## BGLC1 Beta-D-glucan exohydrolase-like protein, Arabidopsis thaliana [A0A1P8BG25]

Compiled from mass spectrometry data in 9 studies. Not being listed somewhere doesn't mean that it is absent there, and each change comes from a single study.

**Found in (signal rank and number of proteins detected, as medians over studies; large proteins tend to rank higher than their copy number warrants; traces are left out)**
- seed: rank 330 of 4600 (2 studies, 310 to 360)
- leaf: rank 700 of 1700 (4 studies, 430 to 1200)
- mature pollen: rank 1100 of 3700 (1 study)

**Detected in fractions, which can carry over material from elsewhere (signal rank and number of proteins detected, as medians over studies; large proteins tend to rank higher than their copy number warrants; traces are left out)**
- seed, polysomes: rank 210 of 5300 (1 study)
- seed, monosomes: rank 310 of 6300 (1 study)
- inflorescence, nuclei-enriched extract: rank 240 of 3200 (1 study)